# PPM1G (Protein phosphatase 1G) in Sus scrofa [A0A287BJ42]

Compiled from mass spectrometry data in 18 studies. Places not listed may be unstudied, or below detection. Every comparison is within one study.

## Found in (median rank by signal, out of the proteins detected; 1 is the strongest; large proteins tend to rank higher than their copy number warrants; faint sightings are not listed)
- peripheral blood mononuclear cells  no. 470 of 2800 (1 study)
- pancreatic ductal organoids  no. 960 of 8300 (1 study)
- IPEC-J2 cells (Sus scrofa with Salmonella enterica)  no. 640 of 2100 (1 study)
- IPEC-J2 cells  no. 640 of 2000 (1 study)
- endometrium  no. 1200 of 5100 (1 study)
- proximal colon  no. 1100 of 3500 (1 study)
- granulosa cells  no. 1200 of 3700 (2 studies, 960 to 1400)
- lung  no. 1500 of 4200 (2 studies, 1400 to 1600)
- pancreas  no. 2300 of 6500 (2 studies, 1700 to 3000)
- lung  no. 2000 of 4600 (1 study)
- airway leukocytes  no. 1600 of 2400 (1 study)
- lung upper lobe  no. 1800 of 2900 (1 study)
- liver  no. 2500 of 5600 (1 study)
- cecum  no. 2000 of 3500 (1 study)
- lung lower lobe  no. 1900 of 3200 (1 study)
- ileum  no. 2000 of 3300 (1 study)
- pituitary gland  no. 2800 of 6400 (1 study)
- duodenum  no. 2100 of 3500 (1 study)
- left atrium  no. 2700 of 5200 (1 study)
- anterior pituitary cells  no. 3000 of 6400 (1 study)
- left ventricle  no. 2700 of 5000 (1 study)
- distal colon  no. 2200 of 3200 (1 study)
- right ventricle  no. 2800 of 5000 (1 study)
- jejunum  no. 2300 of 3500 (1 study)
- right atrium  no. 2900 of 5200 (1 study)
- longissimus dorsi muscle  no. 3200 of 5100 (1 study)

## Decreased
- longissimus dorsi muscle of large-body Lijiang pigs; 6 months vs 0 months old, large-body Lijiang pigs: 1.6× (n=3)

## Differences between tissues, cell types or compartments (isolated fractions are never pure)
- gastrointestinal mucus of adult pig; jejunum vs proximal colon: 1.4× lower (n=3)